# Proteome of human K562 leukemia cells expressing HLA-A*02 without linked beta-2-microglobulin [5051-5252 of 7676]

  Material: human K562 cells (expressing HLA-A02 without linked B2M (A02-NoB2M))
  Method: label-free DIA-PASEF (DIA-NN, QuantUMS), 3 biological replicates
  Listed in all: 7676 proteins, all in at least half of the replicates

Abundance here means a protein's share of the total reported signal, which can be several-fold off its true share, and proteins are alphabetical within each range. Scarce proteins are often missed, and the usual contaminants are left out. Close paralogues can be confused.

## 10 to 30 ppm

  ACP2
  ACTMAP
  ADGRE5
  AMBRA1
  ANKRD52
  AP3S2
  AP5Z1
  ARG2
  ARL6IP6
  ASAP1
  ASPM
  ATG13
  ATP13A2
  ATP13A3
  ATPAF2
  ATXN3
  BACH1
  BAZ1A
  BCL10
  BCOR
  BEND3
  BNIP2
  BPNT2
  C15orf40
  C2CD2L
  C3orf38
  C6orf47
  CA1
  CACTIN
  CBLB
  CBX2
  CCNL1
  CD55
  CD82
  CENPA
  CENPE
  CHD3
  CHMP4C
  CIB1
  CLPTM1
  CNST
  COG8
  COMMD5
  COMMD9
  COQ7
  CREBBP
  CTNNBIP1
  CYB561A3
  CYBRD1
  CYP2S1
  CYSTM1
  DECR2
  DENND10
  DIPK2A
  DMAC2L
  DNAAF2
  DNAJC16
  DOLPP1
  DPY19L1
  DTL
  DYNC2I2
  EAPP
  ENGASE
  ERCC1
  ERCC4
  FAM8A1
  FBXO5
  GAB2
  GCC1
  GGCX
  GIGYF1
  GLA
  GON4L
  GPATCH4
  GPATCH8
  GSTM4
  GTF2H5
  HAUS7
  HDHD3
  HEATR5B
  HEBP1
  ICA1
  IFRD2
  JUP
  KBTBD2
  KDM2B
  KDM5C
  KIAA0319L
  KLHL36
  KRAS
  L1RE1
  LACTB
  LATS1
  LYSMD1
  LZTR1
  MAD2L1BP
  MAD2L2
  MAPDA
  MARF1
  MARK3
  MASTL
  Mgu
  MLX
  MMADHC
  MNX1
  MORF4L2
  MYCBP2
  NCALD
  NCEH1
  NCOA6
  NCOR2
  NECAP1
  NFATC2IP
  NFIL3
  NFRKB
  NPTN
  NR3C1
  NSD2
  NSD3
  NT5DC3
  NUDT15
  OCRL
  OGFOD3
  PARP2
  PAXIP1
  PDSS1
  PDZD8
  PI4K2B
  PIBF1
  PISD
  PLCL1
  PNPLA8
  POLG2
  PRRC2B
  PUS3
  RABGAP1
  RABIF
  RAP2A
  RBSN
  RCCD1
  REEP4
  RFT1
  RFX1
  RFX7
  RIOX2
  RNF31
  RNPC3
  RPUSD3
  SAMD1
  SAMD9
  SASS6
  SCAP
  SCLT1
  SELENOK
  SELENOM
  SEPHS2
  SERINC1
  SFR1
  SHOC2
  SMAD5
  SNX11
  SNX14
  SNX24
  SPATS2
  SPRY4
  SPRYD7
  SSNA1
  STK11IP
  STK38L
  STRIP1
  SUV39H1
  TAF8
  TAL1
  TANK
  TATDN3
  TEC
  TFR2
  TGFBRAP1
  TIMELESS
  TMEM35B
  TMLHE
  TNFAIP2
  TOM1L1
  TOMM5
  TRAF3IP1
  TRPC4AP
  TSPAN14
  TXNDC15
  UAP1L1
  UBR3
  UEVLD
  UNC119B
  USF1
  WASHC2A
  WDR62
  WDR89
  WHR1
  ZC3H7A
  ZCCHC17
  ZNF324
  ZNF445
  ZNF574